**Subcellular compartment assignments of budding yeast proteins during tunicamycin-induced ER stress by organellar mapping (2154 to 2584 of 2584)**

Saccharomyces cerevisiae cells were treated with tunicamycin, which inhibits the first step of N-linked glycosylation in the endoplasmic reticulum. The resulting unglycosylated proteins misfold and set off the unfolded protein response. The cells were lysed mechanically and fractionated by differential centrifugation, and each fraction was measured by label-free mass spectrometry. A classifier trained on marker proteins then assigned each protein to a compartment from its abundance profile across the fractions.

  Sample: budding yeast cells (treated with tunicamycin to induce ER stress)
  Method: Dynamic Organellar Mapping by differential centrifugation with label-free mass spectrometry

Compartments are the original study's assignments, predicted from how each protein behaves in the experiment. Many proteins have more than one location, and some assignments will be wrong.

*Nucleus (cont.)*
  TFB2 – General transcription and DNA repair factor IIH subunit TFB2 [Q02939]
  TFB3 – RNA polymerase II transcription factor B subunit 3 [Q03290]
  TFB4 – General transcription and DNA repair factor IIH subunit TFB4 [Q12004]
  TFC1 – Transcription factor tau 95 kDa subunit [P32367]
  TFC3 – Transcription factor tau 138 kDa subunit [P34111]
  TFC4 – Transcription factor tau 131 kDa subunit [P33339]
  TFC6 – Transcription factor tau 91 kDa subunit [Q06339]
  TFC7 – Transcription factor tau 55 kDa subunit [Q12415]
  TFG1 – Transcription initiation factor IIF subunit alpha [P41895]
  TFG2 – Transcription initiation factor IIF subunit beta [P41896]
  THO1 – Protein THO1 [P40040]
  THO2 – THO complex subunit 2 [P53552]
  THP2 – THO complex subunit THP2 [O13539]
  THP3 – Protein THP3 [Q12049]
  TIF6 – Eukaryotic translation initiation factor 6 [Q12522]
  TMA23 – Protein TMA23 [Q03525]
  TMC1 – AN1-type zinc finger protein TMC1 [Q08422]
  TOM1 – E3 ubiquitin-protein ligase TOM1 [Q03280]
  TOP1 – DNA topoisomerase 1 [P04786]
  TOP2 – DNA topoisomerase 2 [P06786]
  TPA1 – Prolyl 3,4-dihydroxylase TPA1 [P40032]
  TPK2 – cAMP-dependent protein kinase type 2 [P06245]
  TPK3 – cAMP-dependent protein kinase type 3 [P05986]
  TRA1 – SAGA complex/NuA4 acetyltransferase complex subunit TRA1 [P38811]
  TRI1 – Protein TRI1 [Q05024]
  TRM5 – tRNA (guanine(37)-N(1))-methyltransferase [P38793]
  TRM8 – tRNA (guanine-N(7)-)-methyltransferase [Q12009]
  TRM82 – tRNA (guanine-N(7)-)-methyltransferase non-catalytic subunit TRM82 [Q03774]
  TUP1 – General transcriptional corepressor TUP1 [P16649]
  UBA2 – Ubiquitin-activating enzyme E1-like [P52488]
  UBC9 – SUMO-conjugating enzyme UBC9 [P50623]
  UBP10 – Ubiquitin carboxyl-terminal hydrolase 10 [P53874]
  UBP14 – Ubiquitin carboxyl-terminal hydrolase 14 [P38237]
  UBR1 – E3 ubiquitin-protein ligase UBR1 [P19812]
  UBX6 – UBX domain-containing protein 6 [P47049]
  UFD1 – Ubiquitin fusion degradation protein 1 [P53044]
  UME1 – Transcriptional regulatory protein UME1 [Q03010]
  UNG1 – Uracil-DNA glycosylase [P12887]
  URB1 – Nucleolar pre-ribosomal-associated protein 1 [P34241]
  URB2 – Nucleolar pre-ribosomal-associated protein 2 [P47108]
  UTP10 – U3 small nucleolar RNA-associated protein 10 [P42945]
  UTP11 – U3 small nucleolar RNA-associated protein 11 [P34247]
  UTP13 – U3 small nucleolar RNA-associated protein 13 [Q05946]
  UTP14 – U3 small nucleolar RNA-associated protein 14 [Q04500]
  UTP15 – U3 small nucleolar RNA-associated protein 15 [Q04305]
  UTP18 – U3 small nucleolar RNA-associated protein 18 [P40362]
  UTP20 – U3 small nucleolar RNA-associated protein 20 [P35194]
  UTP21 – U3 small nucleolar RNA-associated protein 21 [Q06078]
  UTP22 – U3 small nucleolar RNA-associated protein 22 [P53254]
  UTP25 – U3 small nucleolar RNA-associated protein 25 [P40498]
  UTP30 – Ribosome biogenesis protein UTP30 [P36144]
  UTP4 – U3 small nucleolar RNA-associated protein 4 [Q06679]
  UTP5 – U3 small nucleolar RNA-associated protein 5 [Q04177]
  UTP6 – U3 small nucleolar RNA-associated protein 6 [Q02354]
  UTP7 – U3 small nucleolar RNA-associated protein 7 [P40055]
  UTP8 – U3 small nucleolar RNA-associated protein 8 [P53276]
  UTP9 – U3 small nucleolar RNA-associated protein 9 [P38882]
  VID22 – Vacuolar import and degradation protein 22 [Q05934]
  WAR1 – Weak acid resistance protein 1 [Q03631]
  WTM1 – Transcriptional modulator WTM1 [Q12363]
  YAF9 – Protein AF-9 homolog [P53930]
  YCG1 – Condensin complex subunit 3 [Q06680]
  YCR016W – Uncharacterized protein YCR016W [P25617]
  YCR051W – Ankyrin repeat-containing protein YCR051W [P25631]
  YCR087C-A – UPF0743 protein YCR087C-A [P37263]
  YCS4 – Condensin complex subunit 1 [Q06156]
  YGR283C – Putative methyltransferase YGR283C [P53336]
  YHR127W – Uncharacterized protein YHR127W [P38833]
  YJL049W – Uncharacterized protein YJL049W [P47048]
  YKL091C – CRAL-TRIO domain-containing protein YKL091C [P33324]
  YLR108C – BTB/POZ domain-containing protein YLR108C [Q12259]
  YMR310C – Putative methyltransferase YMR310C [Q04867]
  YNL035C – Uncharacterized WD repeat-containing protein YNL035C [P53962]
  YRA1 – RNA annealing protein YRA1 [Q12159]
  YRA2 – RNA annealing protein YRA2 [P36036]
  YRB2 – Ran-specific GTPase-activating protein 2 [P40517]
  YSH1 – Endoribonuclease YSH1 [Q06224]
  YTA7 – ATPase histone chaperone YTA7 [P40340]
  YTM1 – Ribosome biogenesis protein YTM1 [Q12024]

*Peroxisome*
  ANT1 – Peroxisomal adenine nucleotide transporter 1 [Q06497]
  ECI1 – 3,2-trans-enoyl-CoA isomerase [Q05871]
  FOX2 – Peroxisomal hydratase-dehydrogenase-epimerase [Q02207]
  MDH3 – Malate dehydrogenase, peroxisomal [P32419]
  PCS60 – Oxalate--CoA ligase [P38137]
  PEX1 – Peroxisomal ATPase PEX1 [P24004]
  PEX10 – Peroxisome biogenesis factor 10 [Q05568]
  PEX11 – Peroxisomal membrane protein PMP27 [Q12462]
  PEX12 – Peroxisome assembly protein 12 [Q04370]
  PEX13 – Peroxisomal membrane protein PEX13 [P80667]
  PEX14 – Peroxisomal membrane protein PEX14 [P53112]
  PEX17 – Peroxisomal membrane protein PEX17 [P40155]
  PEX22 – Peroxisome assembly protein 22 [P39718]
  PEX25 – Peroxisomal membrane protein PEX25 [Q02969]
  PEX3 – Peroxisomal biogenesis factor 3 [P28795]
  PEX4 – Ubiquitin-conjugating enzyme E2-21 kDa [P29340]
  PEX8 – Peroxisomal biogenesis factor 8 [P53248]
  PNC1 – Nicotinamidase [P53184]
  PXP2 – Peroxisomal protein 2 [P47148]
  SPS19 – Peroxisomal 2,4-dienoyl-CoA reductase SPS19 [(3E)-enoyl-CoA-producing] [P32573]
  STR3 – Cystathionine beta-lyase [P53101]  annotated in UniProt as cytoplasm and nucleus
  TES1 – Peroxisomal acyl-coenzyme A thioester hydrolase 1 [P41903]

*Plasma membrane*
  AGP1 – General amino acid permease AGP1 [P25376]
  ALR1 – Magnesium transporter ALR1 [Q08269]
  APM4 – AP-2 complex subunit mu [Q99186]
  ARF3 – ADP-ribosylation factor 3 [P40994]  annotated in UniProt as Golgi
  AXL2 – Axial budding pattern protein 2 [P38928]
  BAP2 – Leu/Val/Ile amino-acid permease [P38084]
  BEM1 – Bud emergence protein 1 [P29366]  annotated in UniProt as cytoplasm and cytoskeleton
  BOI1 – BEM1-interacting protein 1 [P38041]  annotated in UniProt as bud and bud neck
  BOI2 – BEM1-interacting protein 2 [P39969]  annotated in UniProt as bud and bud neck
  BUD3 – Bud site selection protein 3 [P25558]
  CDC10 – Cell division control protein 10 [P25342]
  CDC11 – Cell division control protein 11 [P32458]
  CDC12 – Cell division control protein 12 [P32468]
  CDC3 – Cell division control protein 3 [P32457]
  CHS1 – Chitin synthase 1 [P08004]
  CHS2 – Chitin synthase 2 [P14180]
  CTR1 – Copper transport protein CTR1 [P49573]
  DCW1 – Mannan endo-1,6-alpha-mannosidase DCW1 [P36091]
  DFG5 – Mannan endo-1,6-alpha-mannosidase DFG5 [Q05031]
  DIP5 – Dicarboxylic amino acid permease [P53388]
  DNF1 – Phospholipid-transporting ATPase DNF1 [P32660]
  DNF2 – Phospholipid-transporting ATPase DNF2 [Q12675]
  ECM33 – Cell wall protein ECM33 [P38248]
  EFR3 – Protein EFR3 [Q03653]
  EIS1 – Eisosome protein 1 [Q05050]
  ENA2 – Sodium/potassium exporting P-type ATPase 2 [Q01896]
  EXG2 – Glucan 1,3-beta-glucosidase 2 [P52911]
  EXO70 – Exocyst complex component EXO70 [P19658]  annotated in UniProt as cytoplasmic vesicle and secretory vesicle
  EXO84 – Exocyst complex component EXO84 [P38261]  annotated in UniProt as cytoplasmic vesicle and secretory vesicle
  FAA3 – Long-chain-fatty-acid--CoA ligase 3 [P39002]
  FET3 – Iron transport multicopper oxidase FET3 [P38993]
  FLC3 – Putative flavin carrier protein 3 [P53121]  annotated in UniProt as endoplasmic reticulum
  FPS1 – Glycerol uptake/efflux facilitator protein [P23900]
  FRE1 – Ferric/cupric reductase transmembrane component 1 [P32791]
  FUI1 – Uridine permease [P38196]
  GAS1 – 1,3-beta-glucanosyltransferase GAS1 [P22146]
  GAS3 – Probable 1,3-beta-glucanosyltransferase GAS3 [Q03655]
  GAS5 – 1,3-beta-glucanosyltransferase GAS5 [Q08193]
  GNP1 – High-affinity glutamine permease [P48813]  annotated in UniProt as mitochondrion
  GPA1 – Guanine nucleotide-binding protein alpha-1 subunit [P08539]
  GPA2 – Guanine nucleotide-binding protein alpha-2 subunit [P10823]
  GSC2 – 1,3-beta-glucan synthase component GSC2 [P40989]
  HIP1 – Histidine permease [P06775]
  HXT1 – Low-affinity glucose transporter HXT1 [P32465]
  HXT2 – High-affinity glucose transporter HXT2 [P23585]
  HXT3 – Low-affinity glucose transporter HXT3 [P32466]
  HXT5 – Probable glucose transporter HXT5 [P38695]
  HXT7 – High-affinity hexose transporter HXT7 [P39004]
  KCH1 – Low affinity K(+) transporter 1 [P47114]
  KRE6 – Beta-glucan synthesis-associated protein KRE6 [P32486]  annotated in UniProt as Golgi
  LSP1 – Sphingolipid long chain base-responsive protein LSP1 [Q12230]  annotated in UniProt as cytoplasm and cell cortex
  LYP1 – Lysine-specific permease [P32487]
  MDG1 – Signal transduction protein MDG1 [P53885]
  MKC7 – Aspartic proteinase MKC7 [P53379]
  MRH1 – Protein MRH1 [Q12117]
  MSS4 – Phosphatidylinositol 4-phosphate 5-kinase MSS4 [P38994]
  NHA1 – Na(+)/H(+) antiporter [Q99271]
  PDR12 – ATP-dependent permease PDR12 [Q02785]
  PDR5 – Pleiotropic ABC efflux transporter of multiple drugs [P33302]
  PHO87 – Inorganic phosphate transporter PHO87 [P25360]
  PHO90 – Low-affinity phosphate transporter PHO90 [P39535]
  PIL1 – Sphingolipid long chain base-responsive protein PIL1 [P53252]  annotated in UniProt as lipid droplet
  PLB1 – Lysophospholipase 1 [P39105]
  PMA1 – Plasma membrane ATPase 1 [P05030]
  PPZ1 – Serine/threonine-protein phosphatase PP-Z1 [P26570]
  PST2 – Protoplast secreted protein 2 [Q12335]
  PUN1 – Protein PUN1 [Q06991]
  RAS1 – Ras-like protein 1 [P01119]
  RAS2 – Ras-like protein 2 [P01120]
  RFS1 – Protein RFS1 [P38234]  annotated in UniProt as cytoplasm and membrane raft
  RHO2 – GTP-binding protein RHO2 [P06781]
  RSN1 – Uncharacterized protein RSN1 [Q03516]
  RTK1 – Probable serine/threonine-protein kinase RTK1 [Q12100]
  SAM3 – S-adenosylmethionine permease SAM3 [Q08986]
  SEC10 – Exocyst complex component SEC10 [Q06245]
  SEC15 – Exocyst complex component SEC15 [P22224]
  SEC2 – Rab guanine nucleotide exchange factor SEC2 [P17065]  annotated in UniProt as bud neck and bud tip
  SEC3 – Exocyst complex component SEC3 [P33332]
  SEC5 – Exocyst complex component SEC5 [P89102]
  SEC6 – Exocyst complex component SEC6 [P32844]  annotated in UniProt as cytoplasm
  SEC8 – Exocyst complex component SEC8 [P32855]
  SEG1 – Eisosome protein SEG1 [Q04279]
  SHO1 – High osmolarity signaling protein SHO1 [P40073]
  SHS1 – Seventh homolog of septin 1 [Q07657]
  SKG1 – Suppressor of lethality of KEX2 GAS1 double null mutant protein 1 [P36169]
  SKG3 – Protein SKG3 [Q06315]
  SLM1 – Phosphatidylinositol 4,5-bisphosphate-binding protein SLM1 [P40485]
  SLM2 – Phosphatidylinositol 4,5-bisphosphate-binding protein SLM2 [P53955]
  SLN1 – Osmosensing histidine protein kinase SLN1 [P39928]
  SNQ2 – Protein SNQ2 [P32568]
  SSO1 – Protein SSO1 [P32867]
  SSO2 – Protein SSO2 [P39926]
  STE18 – Guanine nucleotide-binding protein subunit gamma [P18852]
  SUR7 – Protein SUR7 [P54003]
  SYG1 – Protein SYG1 [P40528]
  TAT1 – Valine/tyrosine/tryptophan amino-acid permease 1 [P38085]
  TAT2 – Tryptophan permease [P38967]
  TNA1 – High-affinity nicotinic acid transporter [P53322]
  TOH1 – Probable circularly permuted 1,3-beta-glucanase YJL171C [P46992]
  TOS7 – Uncharacterized membrane protein TOS7 [Q08157]
  TPO3 – Polyamine transporter 3 [Q06451]
  TPO4 – Polyamine transporter 4 [Q12256]
  UTR2 – Congo red hypersensitive protein 2 [P32623]
  WHI2 – Growth regulation protein [P12611]
  YAP1801 – Clathrin coat assembly protein AP180A [P38856]
  YAP1802 – Clathrin coat assembly protein AP180B [P53309]
  YBL029C-A – UPF0768 protein YBL029C-A [Q3E756]
  YCK1 – Casein kinase I homolog 1 [P23291]
  YEH2 – Sterol esterase 2 [Q07950]
  YGR130C – Uncharacterized protein YGR130C [P53278]
  YGR266W – Uncharacterized protein YGR266W [P53326]
  YLR413W – Cell membrane protein YLR413W [Q06689]
  YMR124W – Uncharacterized protein YMR124W [P39523]
  YMR295C – Uncharacterized protein YMR295C [Q03559]
  YOR1 – Oligomycin resistance ATP-dependent permease YOR1 [P53049]
  YPS1 – Aspartic proteinase 3 [P32329]
  YPS3 – Aspartic proteinase yapsin-3 [Q12303]
  ZEO1 – Protein ZEO1 [Q08245]

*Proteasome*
  PRE1 – Proteasome subunit beta type-4 [P22141]
  PRE10 – Probable proteasome subunit alpha type-7 [P21242]
  PRE2 – Proteasome subunit beta type-5 [P30656]
  PRE3 – Proteasome subunit beta type-1 [P38624]
  PRE4 – Proteasome subunit beta type-7 [P30657]
  PRE5 – Proteasome subunit alpha type-6 [P40302]
  PRE6 – Proteasome subunit alpha type-4 [P40303]
  PRE7 – Proteasome subunit beta type-6 [P23724]
  PRE8 – Proteasome subunit alpha type-2 [P23639]
  PRE9 – Proteasome subunit alpha type-3 [P23638]
  PUP1 – Proteasome subunit beta type-2 [P25043]
  PUP2 – Proteasome subunit alpha type-5 [P32379]
  PUP3 – Proteasome subunit beta type-3 [P25451]
  RPN1 – 26S proteasome regulatory subunit RPN1 [P38764]
  RPN10 – 26S proteasome regulatory subunit RPN10 [P38886]
  RPN11 – Ubiquitin carboxyl-terminal hydrolase RPN11 [P43588]
  RPN12 – 26S proteasome regulatory subunit RPN12 [P32496]
  RPN2 – 26S proteasome regulatory subunit RPN2 [P32565]
  RPN3 – 26S proteasome regulatory subunit RPN3 [P40016]
  RPN5 – 26S proteasome regulatory subunit RPN5 [Q12250]
  RPN6 – 26S proteasome regulatory subunit RPN6 [Q12377]
  RPN7 – 26S proteasome regulatory subunit RPN7 [Q06103]  annotated in UniProt as nucleus
  RPN8 – 26S proteasome regulatory subunit RPN8 [Q08723]
  RPN9 – 26S proteasome regulatory subunit RPN9 [Q04062]
  RPT1 – 26S proteasome regulatory subunit 7 homolog [P33299]
  RPT2 – 26S proteasome regulatory subunit 4 homolog [P40327]
  RPT3 – 26S proteasome regulatory subunit 6B homolog [P33298]
  RPT4 – 26S proteasome subunit RPT4 [P53549]
  RPT5 – 26S proteasome regulatory subunit 6A [P33297]
  RPT6 – 26S proteasome regulatory subunit 8 homolog [Q01939]
  SCL1 – Proteasome subunit alpha type-1 [P21243]
  UBP6 – Ubiquitin carboxyl-terminal hydrolase 6 [P43593]

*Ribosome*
  ASC1 – Small ribosomal subunit protein RACK1 [P38011]
  RPL10 – Large ribosomal subunit protein uL16 [P41805]
  RPL11B – Large ribosomal subunit protein uL5B [Q3E757]
  RPL12B – Large ribosomal subunit protein uL11B [P0CX54]
  RPL13B – Large ribosomal subunit protein eL13B [P40212]
  RPL14B – Large ribosomal subunit protein eL14B [P38754]
  RPL15A – Large ribosomal subunit protein eL15A [P05748]
  RPL16A – Large ribosomal subunit protein uL13A [P26784]
  RPL16B – Large ribosomal subunit protein uL13B [P26785]
  RPL17B – Large ribosomal subunit protein uL22B [P46990]
  RPL18B – Large ribosomal subunit protein eL18B [P0CX50]
  RPL19B – Large ribosomal subunit protein eL19 [P0CX83]
  RPL1B – Large ribosomal subunit protein uL1B [P0CX44]
  RPL20B – Large ribosomal subunit protein eL20B [P0CX24]
  RPL21A – Large ribosomal subunit protein eL21A [Q02753]
  RPL22A – Large ribosomal subunit protein eL22A [P05749]
  RPL22B – Large ribosomal subunit protein eL22B [P56628]
  RPL23B – Large ribosomal subunit protein uL14B [P0CX42]
  RPL24A – Large ribosomal subunit protein eL24A [P04449]
  RPL24B – Large ribosomal subunit protein eL24B [P24000]
  RPL25 – Large ribosomal subunit protein uL23 [P04456]
  RPL26B – Large ribosomal subunit protein uL24B [P53221]
  RPL27A – Large ribosomal subunit protein eL27A [P0C2H6]
  RPL28 – Large ribosomal subunit protein uL15 [P02406]
  RPL2B – Large ribosomal subunit protein uL2B [P0CX46]
  RPL3 – Large ribosomal subunit protein uL3 [P14126]
  RPL30 – Large ribosomal subunit protein eL30 [P14120]
  RPL31A – Large ribosomal subunit protein eL31A [P0C2H8]
  RPL31B – Large ribosomal subunit protein eL31B [P0C2H9]
  RPL32 – Large ribosomal subunit protein eL32 [P38061]
  RPL33A – Large ribosomal subunit protein eL33A [P05744]
  RPL34A – Large ribosomal subunit protein eL34A [P87262]
  RPL35B – Large ribosomal subunit protein uL29B [P0CX85]
  RPL36A – Large ribosomal subunit protein eL36A [P05745]
  RPL36B – Large ribosomal subunit protein eL36B [O14455]
  RPL37A – Large ribosomal subunit protein eL37A [P49166]
  RPL37B – Large ribosomal subunit protein eL37B [P51402]
  RPL38 – Large ribosomal subunit protein eL38 [P49167]
  RPL42B – Large ribosomal subunit protein eL42B [P0CX28]
  RPL43B – Large ribosomal subunit protein eL43B [P0CX26]
  RPL4A – Large ribosomal subunit protein uL4A [P10664]
  RPL4B – Large ribosomal subunit protein uL4B [P49626]
  RPL5 – Large ribosomal subunit protein uL18 [P26321]
  RPL6A – Large ribosomal subunit protein eL6A [Q02326]
  RPL6B – Large ribosomal subunit protein eL6B [P05739]
  RPL7A – Large ribosomal subunit protein uL30A [P05737]
  RPL8A – Large ribosomal subunit protein eL8A [P17076]
  RPL8B – Large ribosomal subunit protein eL8B [P29453]
  RPL9A – Large ribosomal subunit protein uL6A [P05738]
  RPL9B – Large ribosomal subunit protein uL6B [P51401]
  RPP0 – Large ribosomal subunit protein uL10 [P05317]
  RPP1A – Large ribosomal subunit protein P1A [P05318]
  RPP1B – Large ribosomal subunit protein P1B [P10622]
  RPP2A – Large ribosomal subunit protein P2A [P05319]
  RPP2B – Large ribosomal subunit protein P2B [P02400]
  RPS0A – Small ribosomal subunit protein uS2A [P32905]
  RPS0B – Small ribosomal subunit protein uS2B [P46654]
  RPS10B – Small ribosomal subunit protein eS10B [P46784]
  RPS11B – Small ribosomal subunit protein uS17B [P0CX48]
  RPS12 – Small ribosomal subunit protein eS12 [P48589]
  RPS13 – Small ribosomal subunit protein uS15 [P05756]
  RPS14B – Small ribosomal subunit protein uS11B [P39516]
  RPS15 – Small ribosomal subunit protein uS19 [Q01855]
  RPS16B – Small ribosomal subunit protein uS9B [P0CX52]
  RPS17B – Small ribosomal subunit protein eS17B [P14127]
  RPS18B – Small ribosomal subunit protein uS13B [P0CX56]
  RPS19B – Small ribosomal subunit protein eS19B [P07281]
  RPS1A – Small ribosomal subunit protein eS1A [P33442]
  RPS1B – Small ribosomal subunit protein eS1B [P23248]
  RPS2 – Small ribosomal subunit protein uS5 [P25443]
  RPS20 – Small ribosomal subunit protein uS10 [P38701]
  RPS21A – Small ribosomal subunit protein eS21A [P0C0V8]
  RPS21B – Small ribosomal subunit protein eS21B [Q3E754]
  RPS22B – Small ribosomal subunit protein uS8B [Q3E7Y3]
  RPS23B – Small ribosomal subunit protein uS12B [P0CX30]
  RPS24B – Small ribosomal subunit protein eS24B [P0CX32]
  RPS25A – Small ribosomal subunit protein eS25A [Q3E792]
  RPS26A – Small ribosomal subunit protein eS26A [P39938]
  RPS27B – Small ribosomal subunit protein eS27B [P38711]
  RPS28A – Small ribosomal subunit protein eS28A [Q3E7X9]
  RPS29B – Small ribosomal subunit protein uS14B [P41058]
  RPS3 – Small ribosomal subunit protein uS3 [P05750]
  RPS30B – Small ribosomal subunit protein eS30B [P0CX34]
  RPS31 – Ubiquitin-ribosomal protein eS31 fusion protein [P05759]
  RPS4B – Small ribosomal subunit protein eS4B [P0CX36]
  RPS5 – Small ribosomal subunit protein uS7 [P26783]
  RPS6B – Small ribosomal subunit protein eS6B [P0CX38]
  RPS7A – Small ribosomal subunit protein eS7A [P26786]
  RPS7B – Small ribosomal subunit protein eS7B [P48164]
  RPS8B – Small ribosomal subunit protein eS8B [P0CX40]
  RPS9B – Small ribosomal subunit protein uS4B [P05755]

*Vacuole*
  AMS1 – Alpha-mannosidase [P22855]
  APE1 – Vacuolar aminopeptidase 1 [P14904]
  APE3 – Aminopeptidase Y [P37302]
  APE4 – Aspartyl aminopeptidase 4 [P38821]
  ATG15 – Putative lipase ATG15 [P25641]
  ATG42 – Vacuolar serine-type carboxypeptidase ATG42 [P38109]
  AVT1 – Vacuolar amino acid transporter 1 [P47082]
  AVT3 – Vacuolar amino acid transporter 3 [P36062]
  AVT7 – Vacuolar amino acid transporter 7 [P40501]
  BPT1 – Bile pigment transporter 1 [P14772]
  CCC1 – Protein CCC1 [P47818]
  COT1 – Vacuolar zinc transporter COT1 [P32798]
  CPS1 – Carboxypeptidase S [P27614]
  DAP2 – Dipeptidyl aminopeptidase B [P18962]
  DPP1 – Diacylglycerol pyrophosphate phosphatase 1 [Q05521]
  ECM14 – Inactive metallocarboxypeptidase ECM14 [P38836]
  ECM38 – Glutathione hydrolase proenzyme [Q05902]
  ENV7 – Serine/threonine-protein kinase ENV7 [Q12003]
  FAB1 – 1-phosphatidylinositol 3-phosphate 5-kinase FAB1 [P34756]
  FET5 – Iron transport multicopper oxidase FET5 [P43561]  annotated in UniProt as cell membrane
  FMP42 – Protein FMP42 [Q04991]
  FTH1 – Iron transporter FTH1 [P38310]
  FUN26 – Nucleoside transporter FUN26 [P31381]
  GTR2 – GTP-binding protein GTR2 [P53290]
  IML1 – Vacuolar membrane-associated protein IML1 [P47170]
  IVY1 – Protein IVY1 [Q04934]
  KOG1 – Target of rapamycin complex 1 subunit KOG1 [P38873]
  MAM3 – Protein MAM3 [Q12296]
  MNR2 – Manganese resistance protein MNR2 [P35724]
  MTC5 – Maintenance of telomere capping protein 5 [Q03897]
  NCR1 – NPC intracellular sterol transporter 1-related protein 1 [Q12200]
  NPC2 – Phosphatidylglycerol/phosphatidylinositol transfer protein [Q12408]
  NPR3 – Nitrogen permease regulator 3 [P38742]
  NYV1 – Vacuolar v-SNARE NYV1 [Q12255]
  PEP4 – Saccharopepsin [P07267]
  PFF1 – Vacuolar membrane protease [P38244]
  PHO8 – Repressible alkaline phosphatase [P11491]
  PHO91 – Low-affinity phosphate transporter PHO91 [P27514]
  PIB2 – Glutamine sensor PIB2 [P53191]
  PMC1 – Calcium-transporting ATPase 2 [P38929]
  PPN1 – Endopolyphosphatase [Q04119]
  PPN2 – Zinc-dependent endopolyphosphatase [P40152]
  PRB1 – Cerevisin [P09232]
  PRC1 – Carboxypeptidase Y [P00729]
  RTC1 – Restriction of telomere capping protein 1 [Q08281]
  SEA4 – SEH-associated protein 4 [P38164]
  SLM4 – Protein SLM4 [P38247]
  SMF3 – Iron transporter SMF3 [Q12078]
  SNA3 – Protein SNA3 [P14359]
  TCO89 – Target of rapamycin complex 1 subunit TCO89 [Q08921]
  VAC14 – Vacuole morphology and inheritance protein 14 [Q06708]
  VAC8 – Vacuolar protein 8 [P39968]
  VAM3 – Syntaxin VAM3 [Q12241]
  VAM6 – Vacuolar morphogenesis protein 6 [Q07468]
  VAM7 – Vacuolar morphogenesis protein 7 [P32912]
  VBA1 – Vacuolar basic amino acid transporter 1 [Q04301]
  VBA4 – Vacuolar basic amino acid transporter 4 [Q04602]
  VCX1 – Vacuolar calcium ion transporter [Q99385]
  VHC1 – Vacuolar cation-chloride cotransporter 1 [P38329]
  VMA1 – V-type proton ATPase catalytic subunit A [P17255]
  VMA10 – V-type proton ATPase subunit G [P48836]
  VMA13 – V-type proton ATPase subunit H [P41807]
  VMA2 – V-type proton ATPase subunit B [P16140]
  VMA4 – V-type proton ATPase subunit E [P22203]
  VMA5 – V-type proton ATPase subunit C [P31412]
  VMA6 – V-type proton ATPase subunit d [P32366]
  VMA7 – V-type proton ATPase subunit F [P39111]
  VMA8 – V-type proton ATPase subunit D [P32610]
  VPH1 – V-type proton ATPase subunit a, vacuolar isoform [P32563]
  VPS41 – Vacuolar protein sorting-associated protein 41 [P38959]
  VPS60 – Vacuolar protein-sorting-associated protein 60 [Q03390]
  VSB1 – Vacuolar basic amino acid transporter VSB1 [P53273]
  VTC2 – Vacuolar transporter chaperone complex subunit 2 [P43585]
  VTC3 – Vacuolar transporter chaperone 3 complex subunit 3 [Q02725]
  VTC4 – Vacuolar transporter chaperone complex subunit 4 [P47075]
  VTC5 – Vacuole transporter chaperone complex subunit 5 [P38966]
  YBT1 – ATP-dependent bile acid permease [P32386]
  YCF1 – Metal resistance protein YCF1 [P39109]
  YCK3 – Casein kinase I homolog 3 [P39962]
  YDR262W – FAS1 domain-containing protein YDR262W [Q12331]
  YDR415C – Probable aminopeptidase YDR415C [Q04033]
  YHR202W – Uncharacterized protein YHR202W [P38887]
  YLR001C – FAS1 domain-containing protein YLR001C [Q07895]
  YMR160W – Uncharacterized protein YMR160W [Q03823]
  YPK9 – Vacuolar cation-transporting ATPase YPK9 [Q12697]
  YSP3 – Subtilisin-like protease 3 [P25036]
  YVC1 – Calcium channel YVC1 [Q12324]
  ZRC1 – Vacuolar zinc transporter ZRC1 [P20107]
  ZRT3 – Zinc-regulated transporter 3 [P34240]